Corpus versus caput epididymal spermatozoa in the Eastern Grey Kangaroo (Macropus giganteus) (rows 1–140 of 280)

Spermatozoa were swum out of the corpus and the caput segments of the epididymis of the same adult Eastern Grey Kangaroos. Sperm move from caput to corpus early in epididymal transit, when they begin to remodel their surface and cytoplasm. Proteins were identified against koala and wombat sequence databases.

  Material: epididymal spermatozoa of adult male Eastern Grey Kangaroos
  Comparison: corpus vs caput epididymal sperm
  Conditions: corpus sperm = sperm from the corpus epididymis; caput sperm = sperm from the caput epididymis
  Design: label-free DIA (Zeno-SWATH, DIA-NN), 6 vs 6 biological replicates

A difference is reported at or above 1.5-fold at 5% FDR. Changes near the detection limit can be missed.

Of 2865 proteins tested, 101 were higher and 179 lower in “corpus sperm” than in “caput sperm”.

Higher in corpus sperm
  Carboxylic ester hydrolase (LOC110207506) [A0A6P5K7B0] from Phascolarctos cinereus; 5.9-fold, 6/6 agree
  Acrosin (LOC110202102) [A0A6P5JR92] from Phascolarctos cinereus; 5-fold, 6/6 agree
  Kelch-like protein 13 isoform X1 (KLHL13) [A0A6P5IAU3] from Phascolarctos cinereus; 4.5-fold, 3/3 agree
  N-acylethanolamine-hydrolyzing acid amidase (NAAA) [A0A6P5KF06] from Phascolarctos cinereus; 4.4-fold, 6/6 agree
  Cystathionine gamma-lyase (CTH) [A0A6P5KZ40] from Phascolarctos cinereus; 4.3-fold, 6/6 agree
  Scavenger receptor class B member 2 (SCARB2) [A0A4X2KSI2] from Vombatus ursinus; 4.3-fold, 6/6 agree
  Carboxypeptidase Q (CPQ) [A0A6P5IU26] from Phascolarctos cinereus; 3.6-fold, 6/6 agree
  Stratifin (SFN) [A0A4X2KAU1] from Vombatus ursinus; 3.5-fold, 3/3 agree
  mitogen-activated protein kinase kinase (MAP2K6) [A0A4X2L4Z1] from Vombatus ursinus; 3.5-fold, 2/2 agree
  Gelsolin (LOC114047010) [A0A4X2LHU9] from Vombatus ursinus; 3.4-fold, 6/6 agree
  Prolyl 4-hydroxylase subunit alpha-1 (P4HA1) [A0A6P5LWW9] from Phascolarctos cinereus; 3.4-fold, 6/6 agree
  BRCA1 associated ATM activator 1 (BRAT1) [A0A4X2LLX8] from Vombatus ursinus; 3.3-fold, 3/3 agree
  Cytochrome P450 4A11-like (LOC110209309) [A0A6P5KF82] from Phascolarctos cinereus; 3.1-fold, 5/5 agree
  peptidylprolyl isomerase (FKBP14) [A0A6P5KWL3] from Phascolarctos cinereus; 3.1-fold, 4/4 agree
  Lysophospholipase D GDPD3 (GDPD3) [A0A4X2KHB4] from Vombatus ursinus; 3-fold, 4/4 agree
  Isoamyl acetate-hydrolyzing esterase 1 homolog (IAH1) [A0A4X2L7M9] from Vombatus ursinus; 2.9-fold, 6/6 agree
  Dehydrogenase/reductase 7 (DHRS7) [A0A4X2LFA6] from Vombatus ursinus; 2.9-fold, 6/6 agree
  Histone H1.4-like (LOC110220092) [A0A6P5LU56] from Phascolarctos cinereus; 2.8-fold, 6/6 agree
  Serine hydroxymethyltransferase (SHMT2) [A0A4X2M208] from Vombatus ursinus; 2.8-fold, 4/5 agree
  GMP reductase (GMPR) [A0A4X2K2A1] from Vombatus ursinus; 2.8-fold, 2/2 agree
  acid phosphatase (ACPP) [A0A6P5KBQ4] from Phascolarctos cinereus; 2.6-fold, 5/6 agree
  Long-chain-fatty-acid--CoA ligase ACSBG1 (ACSBG1) [A0A6P5JKJ9] from Phascolarctos cinereus; 2.5-fold, 6/6 agree
  Alpha-1,4 glucan phosphorylase (PYGL) [A0A6P5KMT6] from Phascolarctos cinereus; 2.4-fold, 5/6 agree
  Peroxiredoxin-6 (PRDX6) [A0A6P5J571] from Phascolarctos cinereus; 2.4-fold, 6/6 agree
  ADAM metallopeptidase domain 8 (A0A4X2JUK4) from Vombatus ursinus; 2.4-fold, 4/5 agree
  Carnosine N-methyltransferase (CARNMT1) [A0A6P5M364] from Phascolarctos cinereus; 2.4-fold, 6/6 agree
  Serine/threonine-protein kinase DCLK1 (DCLK1) [A0A6P5JSN7] from Phascolarctos cinereus; 2.4-fold, 4/4 agree
  Cystathionine beta-synthase (CBS) [A0A6P5JEL4] from Phascolarctos cinereus; 2.4-fold, 5/6 agree
  Crystallin zeta (CRYZ) [A0A4X2KYY0] from Vombatus ursinus; 2.4-fold, 6/6 agree
  Peroxiredoxin 6 (PRDX6) [A0A4X2K5M5] from Vombatus ursinus; 2.4-fold, 6/6 agree
  Phospholipid/glycerol acyltransferase domain-containing protein (AGPAT3) [A0A4X2M9R5] from Vombatus ursinus; 2.3-fold, 6/6 agree
  Protein phosphatase methylesterase 1 (PPME1) [A0A4X2LF74] from Vombatus ursinus; 2.2-fold, 6/6 agree
  Very-long-chain (3R)-3-hydroxyacyl-CoA dehydratase (HACD3) [A0A4X2LMM4] from Vombatus ursinus; 2.2-fold, 6/6 agree
  Plastin-1 (PLS1) [A0A6P5IWV0] from Phascolarctos cinereus; 2.2-fold, 6/6 agree
  Neural cell adhesion molecule 2 (NCAM2) [A0A6P5L0H5] from Phascolarctos cinereus; 2.1-fold, 6/6 agree
  Malic enzyme (ME1) [A0A6P5IU18] from Phascolarctos cinereus; 2.1-fold, 6/6 agree
  Ras GTPase-activating-like protein IQGAP1 (IQGAP1) [A0A6P5L0S6] from Phascolarctos cinereus; 2.1-fold, 5/6 agree
  Ubiquitin-like modifier-activating enzyme ATG7 (ATG7) [A0A4X2KXI2] from Vombatus ursinus; 2.1-fold, 4/4 agree
  Carnosine synthase 1 (CARNS1) [A0A6P5IP53] from Phascolarctos cinereus; 2.1-fold, 4/4 agree
  Transketolase (TKTL2) [A0A4X2LRI0] from Vombatus ursinus; 2-fold, 5/5 agree
  cAMP-dependent protein kinase catalytic subunit alpha (LOC110199822) [A0A6P5JHA1] from Phascolarctos cinereus; 2-fold, 6/6 agree
  Alpha-galactosidase (GLA) [A0A4X2K0R6] from Vombatus ursinus; 2-fold, 6/6 agree
  Protein phosphatase 1G (PPM1G) [A0A4X2M0T2] from Vombatus ursinus; 2-fold, 5/5 agree
  ATP-citrate synthase (ACLY) [A0A4X2M5P9] from Vombatus ursinus; 1.9-fold, 6/6 agree
  CD166 antigen (ALCAM) [A0A6P5LFV0] from Phascolarctos cinereus; 1.9-fold, 6/6 agree
  cAMP-dependent protein kinase type I-alpha regulatory subunit (PRKAR1A) [A0A4X2KXI5] from Vombatus ursinus; 1.9-fold, 6/6 agree
  ADP-ribosylation factor-like protein 8B (ARL8B) [A0A4X2KS84] from Vombatus ursinus; 1.9-fold, 6/6 agree
  Estradiol 17-beta-dehydrogenase 11 (HSD17B11) [A0A6P5KEM1] from Phascolarctos cinereus; 1.9-fold, 5/6 agree
  Spermidine synthase (SRM) [A0A4X2MAI4] from Vombatus ursinus; 1.9-fold, 6/6 agree
  Cyclin-dependent kinase 5 (CDK5) [A0A4X2KDE4] from Vombatus ursinus; 1.9-fold, 6/6 agree
  Sulfite oxidase, mitochondrial (SUOX) [A0A6P5KMJ6] from Phascolarctos cinereus; 1.8-fold, 5/6 agree
  NADH-cytochrome b5 reductase (CYB5R1) [A0A4X2JTS2] from Vombatus ursinus; 1.8-fold, 6/6 agree
  ARF like GTPase 8A (ARL8A) [A0A4X2K4R4] from Vombatus ursinus; 1.8-fold, 6/6 agree
  Diablo IAP-binding mitochondrial protein (DIABLO) [A0A4X2K522] from Vombatus ursinus; 1.8-fold, 4/4 agree
  Phosphomannomutase (PMM2) [A0A4X2KLT1] from Vombatus ursinus; 1.8-fold, 6/6 agree
  WD repeat-containing protein 44 (WDR44) [A0A6P5IJR1] from Phascolarctos cinereus; 1.8-fold, 4/4 agree
  Solute carrier family 25 member 35 isoform X2 (SLC25A35) [A0A6P5IUV6] from Phascolarctos cinereus; 1.8-fold, 6/6 agree
  long-chain-fatty-acid--CoA ligase (ACSL3) [A0A6P5LLN7] from Phascolarctos cinereus; 1.8-fold, 6/6 agree
  Transketolase (TKTL1) [A0A6P5JPK6] from Phascolarctos cinereus; 1.7-fold, 6/6 agree
  Inositol polyphosphate 1-phosphatase (INPP1) [A0A6P5KU53] from Phascolarctos cinereus; 1.7-fold, 6/6 agree
  Catechol O-methyltransferase (COMT) [A0A4X2L724] from Vombatus ursinus; 1.7-fold, 3/3 agree

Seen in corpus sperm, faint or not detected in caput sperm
  Protein kinase C and casein kinase substrate in neurons protein 1 (PACSIN1) [A0A4X2LIQ9] from Vombatus ursinus; 6/6 replicates
  Cilia- and flagella-associated protein 57 (CFAP57) [A0A6P5JCI2] from Phascolarctos cinereus; 5/6 replicates
  N-acylethanolamine-hydrolyzing acid amidase (LOC110209855) [A0A6P5KFE3] from Phascolarctos cinereus; 6/6 replicates
  Prostaglandin G/H synthase 1 (LOC114046987) [A0A4X2KI33] from Vombatus ursinus; 5/6 replicates

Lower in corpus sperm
  Plasminogen receptor with a C-terminal lysine (PLGRKT) [A0A4X2KHB6] from Vombatus ursinus; 12-fold, 5/5 agree
  Carboxylic ester hydrolase (LOC114032431) [A0A4X2M4U4] from Vombatus ursinus; 7.9-fold, 5/5 agree
  Glutathione peroxidase (GPX4) [A0A4X2LJ85] from Vombatus ursinus; 7-fold, 6/6 agree
  Glycine cleavage system P protein (GLDC) [A0A6P5M1A0] from Phascolarctos cinereus; 6.9-fold, 4/4 agree
  N-acetyllactosamine synthase (B4GALT1) [A0A4X2KRG2] from Vombatus ursinus; 6.3-fold, 4/4 agree
  Outer dense fiber protein 1 (ODF1) [A0A4X2KIY1] from Vombatus ursinus; 5.4-fold, 6/6 agree
  Apolipoprotein A-IV (APOA4) [A0A4X2M6V7] from Vombatus ursinus; 4.3-fold, 6/6 agree
  Glycerol-3-phosphate dehydrogenase (GPD2) [A0A6P5LPW7] from Phascolarctos cinereus; 4.3-fold, 6/6 agree
  Beta-galactoside alpha-2,6-sialyltransferase 1 (ST6GAL1) [A0A4X2K0P4] from Vombatus ursinus; 4.2-fold, 6/6 agree
  Heat shock-related 70 kDa protein 2 (HSPA2) [A0A4X2LYW1] from Vombatus ursinus; 4.1-fold, 6/6 agree
  Glucosaminyl (N-acetyl) transferase 2 (I blood group) (GCNT2) [A0A4X2JXQ0] from Vombatus ursinus; 4-fold, 4/4 agree
  Transmembrane 9 superfamily member (LOC110197722) [A0A6P5J274] from Phascolarctos cinereus; 3.9-fold, 2/2 agree
  Uncharacterized protein LOC110218358 isoform X1 (LOC110218358) [A0A6P5LF04] from Phascolarctos cinereus; 3.8-fold, 6/6 agree
  Heat shock 70 kDa protein 4L (HSPA4L) [A0A6P5KIA7] from Phascolarctos cinereus; 3.4-fold, 6/6 agree
  Alpha-aminoadipic semialdehyde dehydrogenase (ALDH7A1) [A0A4X2KFM2] from Vombatus ursinus; 3.2-fold, 6/6 agree
  Mesencephalic astrocyte derived neurotrophic factor (MANF) [A0A4X2LLM7] from Vombatus ursinus; 3.2-fold, 6/6 agree
  Dehydrogenase/reductase 4 (LOC114028859) [A0A4X2M7U9] from Vombatus ursinus; 3.2-fold, 6/6 agree
  Testis-specific gene 10 protein isoform X1 (TSGA10) [A0A6P5KRY0] from Phascolarctos cinereus; 3.2-fold, 2/2 agree
  Heat shock 70 kDa protein 4L (HSPA4L) [A0A4X2KN38] from Vombatus ursinus; 3.1-fold, 6/6 agree
  Endoplasmin (HSP90B1) [A0A6P5JYX2] from Phascolarctos cinereus; 3.1-fold, 6/6 agree
  NACHT, LRR and PYD domains-containing protein 14-like (LOC110220192) [A0A6P5LU20] from Phascolarctos cinereus; 3-fold, 6/6 agree
  Acyltransferase PGAP2 (PGAP2) [A0A4X2LY69] from Vombatus ursinus; 3-fold, 6/6 agree
  Inositol-3-phosphate synthase 1 (ISYNA1) [A0A4X2L4N0] from Vombatus ursinus; 3-fold, 3/3 agree
  Myoferlin (MYOF) [A0A4X2LVY5] from Vombatus ursinus; 3-fold, 2/2 agree
  Pyrroline-5-carboxylate reductase (PYCR3) [A0A6P5KZC4] from Phascolarctos cinereus; 2.8-fold, 6/6 agree
  High mobility group protein B3 (HMGB3) [A0A6P5J8M3] from Phascolarctos cinereus; 2.8-fold, 6/6 agree
  A-kinase anchor 110kDa C-terminal domain-containing protein (LOC114040579) [A0A4X2M104] from Vombatus ursinus; 2.8-fold, 5/6 agree
  LOW QUALITY PROTEIN: A-kinase anchor protein 4 (AKAP4) [A0A6P5JMM0] from Phascolarctos cinereus; 2.8-fold, 5/6 agree
  CD2-associated protein (CD2AP) [A0A4X2JZI6] from Vombatus ursinus; 2.8-fold, 6/6 agree
  2-hydroxyacyl-CoA lyase 1 (HACL1) [A0A6P5KBN3] from Phascolarctos cinereus; 2.8-fold, 5/5 agree
  Peptidase inhibitor 16 (PI16) [A0A6P5LAD6] from Phascolarctos cinereus; 2.8-fold, 6/6 agree
  Dolichyl-diphosphooligosaccharide--protein glycosyltransferase subunit STT3B (STT3B) [A0A6P5KW96] from Phascolarctos cinereus; 2.7-fold, 6/6 agree
  Steroid sulfatase (STS) [A0A4X2LBP6] from Vombatus ursinus; 2.7-fold, 5/6 agree
  Disintegrin and metalloproteinase domain-containing protein 7 (ADAM7) [A0A6P5LEC8] from Phascolarctos cinereus; 2.7-fold, 5/6 agree
  Tropomyosin beta chain isoform X1 (TPM2) [A0A6P5JH59] from Phascolarctos cinereus; 2.7-fold, 2/2 agree
  Tricarboxylate transport protein, mitochondrial (SLC25A1) [A0A4X2L614] from Vombatus ursinus; 2.7-fold, 6/6 agree
  Calreticulin (CALR) [A0A6P5KYD2] from Phascolarctos cinereus; 2.6-fold, 6/6 agree
  Alpha-2-macroglobulin receptor-associated protein (LRPAP1) [A0A6P5KQ51] from Phascolarctos cinereus; 2.6-fold, 5/6 agree
  Transmembrane 9 superfamily member (TM9SF2) [A0A4X2LH01] from Vombatus ursinus; 2.6-fold, 6/6 agree
  Adenylate kinase 4, mitochondrial (AK4) [A0A4X2LBC3] from Vombatus ursinus; 2.6-fold, 6/6 agree
  Glycerol-3-phosphate phosphatase (PGP) [A0A4X2KUB4] from Vombatus ursinus; 2.6-fold, 6/6 agree
  Zinc finger protein ZPR1 (ZPR1) [A0A4X2M2L2] from Vombatus ursinus; 2.6-fold, 6/6 agree
  Probable hydrolase PNKD (LOC110219482) [A0A6P5LJH3] from Phascolarctos cinereus; 2.5-fold, 4/4 agree
  NADH-cytochrome b5 reductase (CYB5R3) [A0A4X2KLQ1] from Vombatus ursinus; 2.5-fold, 6/6 agree
  Tumor suppressor candidate 3 (TUSC3) [A0A4X2K300] from Vombatus ursinus; 2.5-fold, 6/6 agree
  Endoplasmic reticulum chaperone BIP (HSPA5) [A0A6P5IM51] from Phascolarctos cinereus; 2.5-fold, 6/6 agree
  Endoplasmic reticulum-Golgi intermediate compartment protein (ERGIC1) [A0A4X2JT70] from Vombatus ursinus; 2.5-fold, 6/6 agree
  Thioredoxin domain-containing protein 5 (TXNDC5) [A0A6P5MBI1] from Phascolarctos cinereus; 2.4-fold, 6/6 agree
  T-complex protein 11 homolog isoform X1 (TCP11) [A0A6P5LBB3] from Phascolarctos cinereus; 2.4-fold, 2/2 agree
  Glutamine synthetase (GLUL) [A0A4X2KMF8] from Vombatus ursinus; 2.4-fold, 6/6 agree
  Spermatogenesis-associated protein 20 (LOC114040494) [A0A4X2M8A9] from Vombatus ursinus; 2.3-fold, 6/6 agree
  Dolichyl-diphosphooligosaccharide--protein glycosyltransferase subunit MAGT1 (MAGT1) [A0A4X2KDJ1] from Vombatus ursinus; 2.3-fold, 4/4 agree
  Adenosine 3'-phospho 5'-phosphosulfate transporter 1 (SLC35B2) [A0A4X2K294] from Vombatus ursinus; 2.3-fold, 6/6 agree
  Ribosome-releasing factor 2, mitochondrial (GFM2) [A0A6P5LEW5] from Phascolarctos cinereus; 2.3-fold, 5/5 agree
  Glutathione S-transferase omega (LOC110209480) [A0A6P5KF59] from Phascolarctos cinereus; 2.3-fold, 6/6 agree
  Peroxiredoxin-2 (PRDX2) [A0A4X2L5D4] from Vombatus ursinus; 2.3-fold, 6/6 agree
  Mitochondrial carrier homolog 2 (MTCH2) [A0A4X2KU09] from Vombatus ursinus; 2.3-fold, 6/6 agree
  Ethanolaminephosphotransferase 1 (SELENOI) [A0A4X2JMF5] from Vombatus ursinus; 2.2-fold, 5/5 agree
  Non-selective voltage-gated ion channel VDAC3 (VDAC3) [A0A6P5IWB3] from Phascolarctos cinereus; 2.2-fold, 6/6 agree
  45 kDa calcium-binding protein (SDF4) [A0A4X2LZ50] from Vombatus ursinus; 2.2-fold, 5/5 agree
  Desmin (DES) [A0A6P5LJD1] from Phascolarctos cinereus; 2.2-fold, 5/6 agree

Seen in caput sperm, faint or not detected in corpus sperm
  Glycine cleavage system P protein (GLDC) [A0A4X2KGG4] from Vombatus ursinus; 6/6 replicates
  LOW QUALITY PROTEIN: N-acetyllactosaminide beta-1,6-N-acetylglucosaminyl-transferase-like (LOC110191997) [A0A6P5IIP5] from Phascolarctos cinereus; 5/6 replicates
  Polypeptide N-acetylgalactosaminyltransferase (LOC114038898) [A0A4X2KK76] from Vombatus ursinus; 6/6 replicates
  Polypeptide N-acetylgalactosaminyltransferase (GALNT16) [A0A6P5LPX7] from Phascolarctos cinereus; 5/6 replicates
  Anterior gradient protein 2 homolog (AGR2) [A0A6P5LBW0] from Phascolarctos cinereus; 6/6 replicates
  Polypeptide N-acetylgalactosaminyltransferase (LOC114038901) [A0A4X2KCV2] from Vombatus ursinus; 5/6 replicates
  Collagen alpha-5(VI) chain (A0A4X2M5L5) from Vombatus ursinus; 6/6 replicates
  Protein-tyrosine sulfotransferase (TPST2) [A0A4X2KRE7] from Vombatus ursinus; 6/6 replicates
  diphosphoinositol-polyphosphate diphosphatase (LOC110202239) [A0A6P5JSC3] from Phascolarctos cinereus; 6/6 replicates
  procollagen-proline 3-dioxygenase (P3H1) [A0A6P5K2G6] from Phascolarctos cinereus; 5/6 replicates
  Glycosyltransferase 8 domain-containing protein 1 (GLT8D1) [A0A4X2L7K8] from Vombatus ursinus; 6/6 replicates
  SID1 transmembrane family member 1 isoform X1 (SIDT1) [A0A6P5M3H5] from Phascolarctos cinereus; 5/6 replicates
  UPF0577 protein KIAA1324 homolog isoform X2 (KIAA1324) [A0A6P5LDX3] from Phascolarctos cinereus; 6/6 replicates
  Golgi-resident adenosine 3',5'-bisphosphate 3'-phosphatase (IMPAD1) [A0A6P5LSM9] from Phascolarctos cinereus; 5/6 replicates

Many glycosylation enzymes are lower in corpus sperm or not detected there, including polypeptide GalNAc-transferases, B4GALT1, ST6GAL1 and GCNT2. ER chaperones (BiP, endoplasmin) and the cytosolic chaperone HSPA4L also fall, pointing to loss of secretory and cytoplasmic machinery early in transit. Acrosin and a carboxylic ester hydrolase rise.